lman2, Lectin, mannose-binding 2 in Danio rerio

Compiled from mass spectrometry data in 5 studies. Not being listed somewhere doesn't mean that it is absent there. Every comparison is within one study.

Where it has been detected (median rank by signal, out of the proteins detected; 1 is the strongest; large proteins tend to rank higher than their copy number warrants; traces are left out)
embryo: #630 of 1500 (1 study)
PAC2 cells: #1600 of 6400 (1 study)
liver: #1600 of 5200 (1 study)
atrium: #2700 of 5300 (1 study)
ventricle: #2900 of 5000 (1 study)
larval trunk: #3200 of 5700 (1 study)